== Felis catus TPRG1L (Actin related protein 2/3 complex subunit 4) [A0ABI7WYR9] ==

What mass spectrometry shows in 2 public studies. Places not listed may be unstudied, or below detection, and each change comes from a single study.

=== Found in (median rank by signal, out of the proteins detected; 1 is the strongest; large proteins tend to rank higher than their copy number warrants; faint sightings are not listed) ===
brain  no. 560 of 1300 (1 study)
renal medulla  no. 770 of 2400 (1 study)
renal cortex  no. 880 of 2600 (1 study)